Title: I79_018184, Agrin in Cricetulus griseus

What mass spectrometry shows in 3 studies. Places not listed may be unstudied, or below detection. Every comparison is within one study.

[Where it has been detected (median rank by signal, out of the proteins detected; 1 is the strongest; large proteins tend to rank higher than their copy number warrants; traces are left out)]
* CHO cells — no. 770 of 1200 (1 study)
* CHO-K1GS cells — no. 1800 of 4700 (1 study)
* CHO-K1 cells — no. 2300 of 3700 (2 studies, 2000 to 2600)